## CTDP1, RNA polymerase II subunit A C-terminal domain phosphatase in Gallus gallus

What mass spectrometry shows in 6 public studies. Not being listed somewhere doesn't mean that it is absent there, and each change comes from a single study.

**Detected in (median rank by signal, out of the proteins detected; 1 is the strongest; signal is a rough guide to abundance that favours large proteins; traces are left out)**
- bursa of Fabricius (Gallus gallus with Reticuloendotheliosis virus) — rank 1500 of 5600 (1 study)
- DT40 cells — rank 1700 of 5100 (2 studies, 1300 to 2100)
- chondrogenic micromass culture — rank 2800 of 5900 (1 study)
- midbrain — rank 3900 of 5800 (1 study)

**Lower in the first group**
- chondrogenic micromass cultures from chicken embryonic limb bud chondroprogenitor cells; day 15 vs day 1 of chondrogenic culture: 2.3-fold (n=3)

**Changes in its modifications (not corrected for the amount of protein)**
- S946+S949 phosphorylation (A0A3Q2U767): chicken embryos (blastoderm); 4 h incubation at 37.8 °C vs diapause: 1.3-fold higher (n=3)